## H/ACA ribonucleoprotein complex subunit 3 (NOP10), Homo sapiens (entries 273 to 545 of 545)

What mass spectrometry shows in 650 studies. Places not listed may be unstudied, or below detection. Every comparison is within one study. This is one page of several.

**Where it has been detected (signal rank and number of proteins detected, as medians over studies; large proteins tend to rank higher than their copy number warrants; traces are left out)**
KARPAS-45 cells	rank 2200 of 3400 (1 study)
enteroids	rank 3000 of 6300 (1 study)
BeWo b30 cells	rank 2200 of 3300 (1 study)
SH-SY5Y cells	rank 3300 of 7500 (12 studies, middle half 2300 to 3900)
osteosarcoma cells	rank 3200 of 7100 (1 study)
lymphoma cell lines	rank 3700 of 9100 (1 study)
SKOV3-IP1 cells	rank 3100 of 6300 (1 study)
MOLM-13 cells	rank 2900 of 5800 (3 studies, 770 to 3600)
SUM159PT cells	rank 3000 of 6000 (4 studies, 640 to 4300)
cerebral organoids	rank 2900 of 5400 (3 studies, 1700 to 4800)
A549 cells	rank 3100 of 6200 (15 studies, middle half 2300 to 3800)
jejunal mucosa	rank 3100 of 6400 (1 study)
iPSC-derived neurons	rank 3400 of 7500 (4 studies, 1000 to 4300)
LS180 cells	rank 4100 of 11000 (1 study)
Ishikawa cells	rank 3200 of 6800 (1 study)
NB4 cells	rank 2800 of 4900 (2 studies, 2200 to 3300)
myoblasts	rank 2300 of 3400 (1 study)
medulloblastoma tumor	rank 3600 of 8300 (1 study)
giant cell tumor of bone cells	rank 3300 of 7000 (1 study)
activated CD4+ T cells	rank 2300 of 3400 (1 study)
RC-K8 cells	rank 3500 of 7800 (1 study)
MRC-5 cells	rank 2400 of 3500 (1 study)
HT-1080 cells	rank 3200 of 6600 (4 studies, 1000 to 5000)
bronchial epithelial cells (Homo sapiens with Severe acute respiratory syndrome-related coronavirus)	rank 2900 of 5400 (1 study)
ACHN cells	rank 2400 of 3400 (1 study)
cardiac fibroblasts	rank 2500 of 3900 (1 study)
CD4+ CAR-T cells	rank 2900 of 5100 (1 study)
monocytes	rank 2500 of 3900 (1 study)
keratinocytes	rank 2700 of 4300 (3 studies, 2100 to 2900)
luminal progenitor cells	rank 3100 of 5800 (1 study)
coronary artery smooth muscle cells	rank 2600 of 4000 (1 study)
iPSC-derived microglia	rank 3400 of 6700 (2 studies, 3300 to 3400)
cortical organoids	rank 2900 of 4900 (1 study)
bronchial epithelial cells	rank 3000 of 5500 (1 study)
H1299 cells	rank 3600 of 7500 (2 studies, 2500 to 4600)
LM3 cells	rank 3000 of 5300 (1 study)
BT-549 cells	rank 3100 of 5400 (2 studies, 1500 to 4700)
Caco-2 cells (Homo sapiens with Severe acute respiratory syndrome coronavirus 2)	rank 3300 of 6100 (2 studies, 2700 to 3800)
KG-1 cells	rank 3200 of 6000 (1 study)
bronchial epithelial cells (Homo sapiens with Severe acute respiratory syndrome coronavirus 2)	rank 3100 of 5400 (1 study)
H441 cells	rank 3700 of 7700 (2 studies, 2800 to 4700)
hepatic stellate cells	rank 3400 of 6400 (1 study)
U1 cells (Homo sapiens with Human immunodeficiency virus 1)	rank 3400 of 6400 (1 study)
iPSC-derived macrophages	rank 4100 of 9100 (1 study)
T-ALL cells	rank 3000 of 4800 (2 studies, 830 to 5100)
TEX cells	rank 3500 of 6800 (1 study)
liver sinusoidal endothelial cells	rank 3600 of 6800 (1 study)
hepatocytes	rank 3100 of 5200 (2 studies, 3000 to 3200)
HUVEC-CS cells	rank 3300 of 5900 (1 study)
RS4;11 cells	rank 3300 of 5800 (1 study)
DAOY cells	rank 3600 of 7000 (1 study)
patient-derived glioblastoma cells	rank 2800 of 4100 (1 study)
PLB-985 cells	rank 3300 of 5900 (1 study)
induced neurons	rank 4100 of 8700 (2 studies, 2800 to 5300)
HEL92.1.7 cells	rank 3300 of 5800 (1 study)
glioma stem cells	rank 3700 of 7000 (1 study)
TT cells	rank 3900 of 8100 (1 study)
SNU-423 cells	rank 3600 of 6600 (1 study)
LS174T cells	rank 3000 of 4700 (2 studies, 2000 to 4100)
HaCaT cells (Homo sapiens with Human alphaherpesvirus 1)	rank 3600 of 6600 (1 study)
U-937 cells	rank 3100 of 5100 (4 studies, 2600 to 3800)
H4 cells	rank 3200 of 5100 (1 study)
A2780 cells	rank 3900 of 7600 (2 studies, 2900 to 4900)
KG-1a cells	rank 3500 of 6000 (1 study)
bone marrow mesenchymal stem cells	rank 3800 of 7100 (1 study)
bone marrow mesenchymal stromal cells	rank 3100 of 4800 (2 studies, 2300 to 4000)
blood neutrophils	rank 3000 of 4300 (2 studies, 2800 to 3100)
U251 cells	rank 3700 of 6600 (2 studies, 3600 to 3800)
MAST109 cells	rank 4200 of 8700 (1 study)
cancer cell lines	rank 3800 of 6900 (2 studies, 2900 to 4600)
urothelial cells (Homo sapiens with BK polyomavirus)	rank 3900 of 7500 (1 study)
brain microvascular endothelial cells	rank 3700 of 6500 (2 studies, 3200 to 4200)
dermal lymphatic endothelial cells	rank 3100 of 4600 (1 study)
gingival fibroblasts (Homo sapiens with Human alphaherpesvirus 1)	rank 3300 of 5200 (1 study)
colon organoids	rank 3900 of 7500 (1 study)
Caco-2 cells	rank 3500 of 5900 (2 studies, 3100 to 3900)
brain	rank 3600 of 6300 (1 study)
HFF-1 cells	rank 3900 of 7200 (2 studies, 3600 to 4200)
microglia	rank 3900 of 7200 (1 study)
1321N1 cells	rank 4800 of 11000 (1 study)
SET-2 cells	rank 3600 of 5900 (1 study)
SIG-M5 cells	rank 3600 of 5800 (1 study)
urothelial cells	rank 4000 of 7500 (1 study)
SU.86.86 cells	rank 4200 of 7900 (1 study)
Mast97 cells	rank 4400 of 8700 (1 study)
synovial fibroblasts	rank 3600 of 6000 (1 study)
anterior lens capsule	rank 3500 of 5500 (1 study)
EOL-1 cells	rank 3600 of 5900 (1 study)
OCI-AML5 cells	rank 3600 of 5900 (1 study)
iPSC-derived cardiac cells	rank 3900 of 6800 (1 study)
ML-2 cells	rank 3600 of 5800 (1 study)
pelvis	rank 3500 of 5400 (1 study)
Calu-3 cells (Homo sapiens with Severe acute respiratory syndrome coronavirus 2)	rank 4100 of 7400 (2 studies, 3700 to 4600)
colorectal tumor	rank 4300 of 8000 (2 studies, 2700 to 6000)
PL-21 cells	rank 3700 of 5700 (1 study)
U-87 MG cells	rank 4300 of 7900 (2 studies)
SKM-1 cells	rank 3800 of 6000 (1 study)
foreskin fibroblasts	rank 4600 of 9000 (1 study)
NCI-H1568 cells	rank 4100 of 7200 (1 study)
head and neck squamous cell carcinoma tumor	rank 4700 of 9200 (1 study)
Calu-3 cells	rank 4200 of 7400 (2 studies, 3300 to 5200)
pelvis bone marrow	rank 3700 of 5500 (1 study)
choroid plexus organoids	rank 3900 of 6300 (1 study)
HCCLM3 cells	rank 3800 of 5800 (1 study)
iPSC-derived myoblasts	rank 3800 of 5700 (1 study)
liver	rank 3800 of 6000 (4 studies, 3000 to 4800)
UT-7 cells	rank 3800 of 5900 (1 study)
neural stem cells	rank 4600 of 8400 (2 studies, 4100 to 5100)
Mono-Mac-6 cells	rank 3900 of 6000 (1 study)
SD-1 cells	rank 3800 of 5700 (1 study)
Huh7 cells (Homo sapiens with MERS coronavirus)	rank 4200 of 6900 (1 study)
Hs 578T cells	rank 3800 of 5500 (1 study)
GP2d cells	rank 4000 of 6200 (1 study)
LS1034 cells	rank 4700 of 7900 (1 study)
MM6 cells	rank 4100 of 5900 (1 study)
exocrine pancreas	rank 4400 of 6700 (1 study)
KBM-7 cells	rank 4600 of 7500 (1 study)
GAMG cells	rank 4500 of 7000 (2 studies)
SW1990 cells	rank 4500 of 7000 (1 study)
A-498 cells	rank 4600 of 7400 (1 study)
BT-20 cells	rank 4900 of 8100 (1 study)
MDA-MB-468 cells	rank 5700 of 11000 (1 study)
WM239A cells	rank 4600 of 7200 (1 study)
osteoblasts	rank 4600 of 7100 (1 study)
SNU-C5 cells (Homo sapiens with Escherichia coli)	rank 5200 of 9100 (1 study)
metastatic pancreatic ductal adenocarcinoma tumor	rank 4600 of 7000 (1 study)
kidney cortex	rank 4300 of 6200 (1 study)
OCI-Ly1 cells	rank 4900 of 7900 (1 study)
breast	rank 4700 of 7300 (1 study)
OECM-1 cells	rank 4500 of 6700 (1 study)
COR-L24 cells	rank 5100 of 8500 (1 study)
embryoid bodies	rank 5500 of 9500 (1 study)
melanoma	rank 4800 of 7400 (2 studies, 4700 to 5000)
renal proximal tubular epithelial cells	rank 5000 of 7500 (1 study)
SNU-C5 cells	rank 5200 of 8000 (1 study)
ARPE-19 cells	rank 5300 of 8300 (1 study)
renal proximal tubular epithelial cells (Homo sapiens with BK polyomavirus)	rank 5100 of 7500 (1 study)
NALM-6 cells	rank 5500 of 8100 (1 study)
A549 cells (Homo sapiens with Influenza A virus)	rank 5600 of 8600 (1 study)
glioblastoma cells	rank 5700 of 8700 (2 studies, 5000 to 6500)
lentoid bodies	rank 6100 of 8700 (1 study)
kidney tubular epithelial cells	rank 6300 of 9200 (1 study)

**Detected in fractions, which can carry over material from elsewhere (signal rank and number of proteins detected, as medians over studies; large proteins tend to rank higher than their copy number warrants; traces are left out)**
HCT116 cells, nucleoli	rank 110 of 970 (1 study)
coronary artery endothelial cells, nucleus	rank 150 of 1200 (1 study)
myeloma plasma cells, cell surface	rank 320 of 2000 (1 study)
U2OS cells, chromatin	rank 500 of 4400 (2 studies, 370 to 620)
Huh7 cells, polysomes (Homo sapiens with Poliovirus)	rank 240 of 990 (1 study)
MDA-MB-231 cells, nucleus	rank 540 of 4600 (1 study)
Huh7 cells, polysomes (Homo sapiens with Zika virus)	rank 280 of 960 (1 study)
foreskin fibroblasts, nucleus	rank 650 of 4500 (1 study)
IMR-90 cells, insoluble fraction	rank 920 of 7300 (1 study)
HEK293 cells, Sarkosyl-soluble fraction	rank 620 of 3300 (1 study)
U2OS cells, microtubule-enriched residue	rank 580 of 2800 (1 study)
HCT116 cells, nucleus	rank 670 of 2700 (1 study)
HEK293 cells, nucleoplasm	rank 820 of 3400 (1 study)
KBM-7 cells, chromatin	rank 890 of 3200 (1 study)
AMO-1 cells, cell surface	rank 990 of 3400 (1 study)
SW480 cells, culture medium	rank 1300 of 5100 (1 study)
engineered vascular tissue, ECM-enriched extract (guanidine)	rank 1700 of 7800 (1 study)
naive pluripotent stem cells, chromatin	rank 1500 of 5600 (1 study)
IMR-90 cells, soluble fraction	rank 2100 of 7100 (1 study)

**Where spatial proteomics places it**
nucleus	U2OS cells, NCI-H1568 cells, NCI-H2009 cells, liver, SGBS adipocytes, iNeurons

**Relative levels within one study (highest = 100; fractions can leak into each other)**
HT-29 cells 100, induced pluripotent stem cells 67, RKO cells 21
BV-173 cells cell surface 100, SUP-B15 cells cell surface 68, SEM cells cell surface 53, TOM-1 cells cell surface 39, down to KOPN-8 cells cell surface 11
Kasumi-1 cells 100, ME-1 cells 92, KG-1 cells 62, NB4 cells 58, down to MM6 cells 35
A375 cells 100, G-361 cells 70, SK-MEL-3 cells 67, RPMI-7951 cells 60, down to SK-MEL-1 cells 50
KYSE-270 cells 100, TT cells 49, SU.86.86 cells 41, COR-L24 cells 28
2102Ep cells 100, embryonic stem cells 81
HuH-1 cells 100, HepG2 cells 94, Hep3B cells 84, PH5CH hepatocytes 71, down to SNU-387 cells 43
Panc 10.05 cells 100, HPAC cells 81, MIA PaCa-2 cells 34, SW1990 cells 26, down to AsPC-1 cells 14
HuH-1 cells 100, HepG2 cells 93, Hep3B cells 83, PH5CH cells 70, down to SNU-387 cells 42
MCF10A cells 100, BT-549 cells 63, MDA-MB-231 cells 34

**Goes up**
ITM2B knockdown vs control [migrasomes purified from human 786-O renal carcinoma cells]: 1.7× (n=3)
gemcitabine plus JNK-IN-8 vs gemcitabine alone [human A375 melanoma cells]: 1.6× (n=3)
CR-1-31-B (10 nM, 36 h) vs DMSO [human A375 melanoma cells]: 2.2× (n=4)
influenza A virus infection (18 h) vs mock [human A549 cells]: 1.9× (n=3)
triple-negative breast tumor vs matched adjacent non-tumor tissue [surgically resected breast tissue from patients with triple-negative breast cancer]: 1.9× (n=9)
colorectal cancer tumor vs adjacent normal tissue [colon tissue from colorectal cancer patients]: 2.1× (n=45)
STIL vs FOXJ1-negative epithelium [laser-microdissected epithelial cells from human fallopian tube lesions and high-grade serous carcinoma]: 1.5× (n=8)
CB093 (24 h) vs DMSO [human HCT-116 colon cancer cells]: 1.5× (n=4)
MRPS27 knockout vs wild type [human HEK293 cells]: 2× (n=4)
MRPS31 knockout vs wild type [human HEK293 cells]: 2× (n=4)
MG132 vs untreated, in wild type [cytosolic fraction of human HEK293 cells]: 1.6× (n=3)
hypoxia (1% O2, 1 week) vs normoxia (21% O2) [human HEK293 wild-type cells]: 1.7× (n=3)
narciclasine (24 h) vs DMSO [human HMC3 microglial cells]: 1.8× (n=3)
PHD2 and GSTP1 double knockout vs control [human HT29 colorectal cancer cells]: 1.6× (n=3)
poliovirus (4 h) vs mock [polysomes isolated from human Huh7 cells]: 3.2× (n=3)
day 7 vs day 0 of differentiation [human imBMEP-A immortalized bone marrow erythroid progenitor cells]: 2× (n=8)
Inflachromene (5 days) vs untreated [proliferative early-passage human IMR90 lung fibroblasts]: 2× (n=3)
ATG12 knockout vs wild type [day-12 induced neurons derived from human H9 embryonic stem cells]: 1.5× (n=3)
day 4 of differentiation vs day 0 iPSCs [human Ff-I01 iPSCs differentiated into hepatocyte-like cells in 2D culture]: 1.4× (n=2)
day 7 of differentiation vs day 0 iPSCs [human Ff-I01 iPSCs differentiated into hepatocyte-like cells in 2D culture]: 2.4× (n=3)
day 9 of differentiation vs day 0 iPSCs [human Ff-I01 iPSCs differentiated into hepatocyte-like cells in 2D culture]: 1.8× (n=3)
day 11 of differentiation vs day 0 iPSCs [human Ff-I01 iPSCs differentiated into hepatocyte-like cells in 2D culture]: 1.7× (n=3); this study has 2 more such comparisons
activation for 6 h vs unstimulated [human Jurkat T cells]: 1.6× (n=3)
tamoxifen-resistant (TAMR) vs parental, both serum-starved and unstimulated [human MCF7 breast cancer cells]: 1.9× (n=3)
TR-57 (150 nM, 48 h) vs DMSO vehicle [human MDA-MB-231 triple-negative breast cancer cells]: 1.6× (n=11)
FB23-2 (8 µM, 24 h) vs DMSO [patient-derived SU-DIPGXIII diffuse midline glioma cells]: 1.6× (n=3)
SW620 vs SW480 cells [human SW620 colorectal adenocarcinoma cells vs human SW480 colorectal adenocarcinoma cells]: 1.4× (n=3)
TNF plus cycloheximide (24 h) vs before treatment [culture supernatant of human THP-1 cells]: 1.8× (n=4)
H2O2 (60 min) vs untreated [chromatin fraction of human U2OS cells]: 1.7× (n=4)

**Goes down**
dBET6-resistant vs parental [human A1847 ovarian cancer cells]: 2.7× (n=4)
A922500 (DGAT1 inhibitor, 72 h) vs untreated [human A375 melanoma cells]: 1.6× (n=3)
adrenocortical tumour vs normal adrenal tissue [adrenal gland tissue from children]: 1.7× (n=32)
24 h after induction vs uninduced, both DMSO vehicle [chromatin fraction of human BLaER1 cells]: 3.3× (n=3)
TWS119 (7 µmol/L) vs DMSO [chronically stimulated human primary CD8+ T cells expanded in culture]: 2× (n=3)
day 43 vs day 0 of differentiation [human cerebral organoids derived from stem cells]: 1.4× (n=4)
day 70 vs day 0 of differentiation [human cerebral organoids derived from stem cells]: 1.6× (n=4)
day 120 vs day 0 of differentiation [human cerebral organoids derived from stem cells]: 1.9× (n=4)
cortical organoids (IDMA medium) vs undifferentiated iPSCs [10-week cortical organoids differentiated from human induced pluripotent stem cells vs human induced pluripotent stem cells (UCLiOO017-A-1 line)]: 4× (n=3)
AIFM1 knockout vs wild type [AIFM1 complex size-exclusion fractions (100-200 kDa) of lysates from human HEK293T cells]: 2.6× (n=4)
day 12 of hepatogenic differentiation vs day 0 undifferentiated [human induced pluripotent stem cells undergoing hepatogenic differentiation]: 1.8× (n=4)
day 12 of HC3X differentiation vs day 0 undifferentiated [human induced pluripotent stem cells undergoing hepatogenic differentiation]: 2× (n=4)
miR-940 overexpression vs control pre-miR transfection [human HT-1080 fibrosarcoma cells]: 1.6× (n=4)
replicative senescent vs proliferative [NP-40-soluble fraction of human IMR90 lung fibroblasts]: 2.3× (n=4)
day 1 vs day 0 of neuronal differentiation [H9 human embryonic stem cells differentiating into induced neurons by NGN2 induction]: 2.8× (n=2)
day 2 vs day 0 of neuronal differentiation [H9 human embryonic stem cells differentiating into induced neurons by NGN2 induction]: 3.5× (n=2)
day 4 vs day 0 of neuronal differentiation [H9 human embryonic stem cells differentiating into induced neurons by NGN2 induction]: 3.5× (n=2)
day 6 vs day 0 of neuronal differentiation [H9 human embryonic stem cells differentiating into induced neurons by NGN2 induction]: 3.5× (n=2); this study has 3 more such comparisons
day 7 of neuronal induction vs undifferentiated iPSCs [human iPSC-derived cells carrying doxycycline-inducible NGN2, cultured feeder-free]: 1.6× (n=3)
day 17 of differentiation vs day 0 [human induced pluripotent stem cells differentiated into keratinocytes in culture]: 2.3× (n=5)
day 10 of neuronal differentiation vs undifferentiated iPSCs [human KOLF2.1J iPSCs differentiated into neurons in culture]: 1.5× (n=5)
day 21 of neuronal differentiation vs undifferentiated iPSCs [human KOLF2.1J iPSCs differentiated into neurons in culture]: 1.7× (n=5)
day 28 of neuronal differentiation vs undifferentiated iPSCs [human KOLF2.1J iPSCs differentiated into neurons in culture]: 2.5× (n=5)
day 1 vs day 0 of doxycycline-induced NGN3 differentiation [human NGN3-inducible iPSC-derived neurons (NGN3m line) differentiated in culture]: 1.7× (n=3)
day 3 vs day 0 of doxycycline-induced NGN3 differentiation [human NGN3-inducible iPSC-derived neurons (NGN3m line) differentiated in culture]: 2.3× (n=3)
day 15 of differentiation vs day 0, wild type [human LUHMES cells differentiated towards neurons in culture]: 1.8× (n=3)
palbociclib (7 days) vs DMSO, in serum-containing medium [human MDA-MB-231 breast cancer cells]: 1.3× (n=2)
MDA-MB-231 triple-negative breast cancer cells vs non-tumorigenic MCF-10A cells [human MDA-MB-231 breast cancer cells vs human MCF-10A breast epithelial cells]: 2.4× (n=9)
PC3 prostate cancer cells vs benign RWPE-1 cells, both in MEM [human PC3 prostate cancer cells vs human RWPE-1 benign prostate epithelial cells]: 2.3× (n=3)
day 18 vs day 0 of neuronal induction, 3D culture [human ReNcell neural stem cells differentiated into neurons]: 2.1× (n=2)
palbociclib 6 days vs 2 days [human RPE1 cells arrested in G1 with palbociclib]: 1.4× (n=3)
palbociclib alone (enlarged) vs palbociclib plus Torin1 for 6 days [human RPE1 cells arrested in G1 with palbociclib]: 1.7× (n=3)
enlarged cells vs contact-inhibited cells, both in palbociclib for 6 days [human RPE1 cells arrested in G1 with palbociclib]: 1.7× (n=3)
retinoic acid (7 days) vs vehicle [human SH-SY5Y neuroblastoma cells]: quantified only in vehicle 7 d (n=3)
retinoic acid in 3% FBS for 6 days vs undifferentiated [human SH-SY5Y neuroblastoma cells]: 2.8× (n=3)
39 °C vs 37 °C in CPSF6 knockdown cells [human U-2 OS osteosarcoma cells]: 1.8× (n=4)
IFN-γ (24 h) vs untreated control at 24 h [human U-2 OS osteosarcoma cells]: 1.6× (n=3)
miR-141 overexpression vs scrambled control [human WPMY-1 prostate stromal cells]: 2.2× (n=3)

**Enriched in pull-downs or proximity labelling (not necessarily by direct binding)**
ARNTL pull-down vs IgG, enzalutamide-resistant 42D cells [RIME pull-downs from human 42D enzalutamide-resistant prostate cancer cells]: quantified only in ARNTL 42D (n=4)
AMANZI G RNA pull-down vs sense control RNA pull-down [RNA pull-downs from nuclear extract of human cultured cells]: 2.1× (n=3)
BirA*-ARGLU1 pull-down vs BirA* alone, both vehicle-treated [BioID streptavidin pull-downs of BirA*-ARGLU1 from human Flp-In T-REx 293 cells vs streptavidin pull-downs of BirA* control from human Flp-In T-REx 293 cells]: quantified only in ARGLU1 vehicle (n=2)
UTP4-GFP pull-down vs control [anti-GFP pull-downs from human HCT116 cells]: 11× (n=3)
MafB-transfected anti-MafB pull-down vs control pull-down [anti-MafB immunoprecipitates from human HEK-293 cells]: quantified only in MafB (n=3)
AMP-Rlig1 pull-down vs bead control, menadione-treated cells [pull-downs with recombinant AMP-Rlig1 from lysates of human HEK293 Rlig1-knockout cells vs pull-downs with beads alone from lysates of human HEK293 Rlig1-knockout cells]: 4.5× (n=3)
YAP1 antibody IP in parental cells vs YAP1 antibody IP in YAP1 knockout cells [endogenous immunopurifications from human HEK293A cells]: quantified only in YAP1 IP (n=3)
G4PID pull-down vs miniTurbo alone [streptavidin pull-downs from human HEK293T cells expressing miniTurbo]: 4.9× (n=3)
CEP70 CC1-2 fragment pull-down vs RAF1 control pull-down [anti-FLAG pull-downs from human HEK293T cells transfected with N-terminal Strep-Flag-tagged constructs]: quantified only in CEP70 CC1-2 (n=6)
HA-tagged IGF2BP2 pull-down vs empty-vector control pull-down, mock-infected [anti-HA pull-downs from human Huh7.5 hepatoma cells]: quantified only in IGF2BP2 mock (n=5)
HA-tagged IGF2BP2 pull-down vs empty-vector control pull-down, Zika virus-infected [anti-HA pull-downs from human Huh7.5 hepatoma cells]: quantified only in IGF2BP2 ZIKV (n=5)
ARNTL pull-down vs IgG, cells in FBS [RIME pull-downs from human LNCaP prostate cancer cells]: quantified only in ARNTL FBS (n=4)
CXXC1 pull-down vs IgG control [anti-IgG, anti-CXXC1 and anti-SETD1 immunoprecipitations from human multiple myeloma cells]: 4.1× (n=4)
EVI1 IP vs IgG IP, in 4x PLASS control cells [anti-EVI1 immunoprecipitates from nuclear lysates of human MUTZ3 cells vs IgG control immunoprecipitates from nuclear lysates of human MUTZ3 cells]: quantified only in EVI1 IP PLASS (n=3)
EVI1 IP vs IgG IP, in 4x PLDLS cells [anti-EVI1 immunoprecipitates from nuclear lysates of human MUTZ3 cells vs IgG control immunoprecipitates from nuclear lysates of human MUTZ3 cells]: quantified only in EVI1 IP PLDLS (n=3)
G3BP1-APEX vs NES-APEX pull-down, both with DMSO and arsenate stress [streptavidin pull-downs of APEX-biotinylated proteins from tetracycline-induced human U2OS cells under sodium arsenate stress]: 2.3× (n=3)
MXP probe pull-down vs DMSO beads [pull-downs from lysates of BRCA1-corrected human UWB1.289 ovarian cancer cells]: quantified only in Corrected MXP (n=2)
MXP probe pull-down vs negative-control probe MXP-NC [pull-downs from lysates of BRCA1-corrected human UWB1.289 ovarian cancer cells]: quantified only in Corrected MXP (n=2)

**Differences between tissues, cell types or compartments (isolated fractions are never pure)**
embryonal carcinoma cells vs foreskin fibroblasts [Homo sapiens]: quantified only in EC cells (n=3)
primary adipocytes vs stromal vascular fraction [Homo sapiens]: 1.5× lower (n=7)
nucleus vs cytosol, resting cells [Homo sapiens CD4+ T cells]: 9.6× higher (n=3)
nucleus vs cytoplasm in mock-infected cells [Homo sapiens cultured cells]: 66× higher (n=4)
embryonic stem cells vs foreskin fibroblasts [Homo sapiens]: quantified only in hESCs (n=3)
FOXJ1-positive vs FOXJ1-negative epithelium [laser-microdissected epithelial cells from human fallopian tube lesions and high-grade serous carcinoma]: 2.2× lower (n=25)
foreskin fibroblasts vs H9 embryonic stem cells [Homo sapiens]: 1.3× lower (n=3)
foreskin fibroblasts vs HS980 embryonic stem cells [Homo sapiens]: 1.6× lower (n=3)
nuclear vs cytoplasmic fraction, mock-infected [Homo sapiens foreskin fibroblasts]: 11× higher (n=3)
nuclear fraction vs cytoplasmic fraction [Homo sapiens HEK293F cells]: quantified only in nucleus input (n=4)
HT-29 cells vs iPSCs [Homo sapiens]: 1.5× higher (n=3)
nucleus vs whole cell input [human neural stem cells]: 2.5× higher (n=4)
nucleus vs cytosol [human neural stem cells]: 1.9× higher (n=4)
ductal organoids vs exocrine tissue [Homo sapiens]: quantified only in Ductal organoids (n=2)
SCC-25 cells vs HSC-6 cells [Homo sapiens]: 1.6× lower (n=3)
whole adipose tissue vs stromal vascular fraction [Homo sapiens]: 2.8× lower (n=7)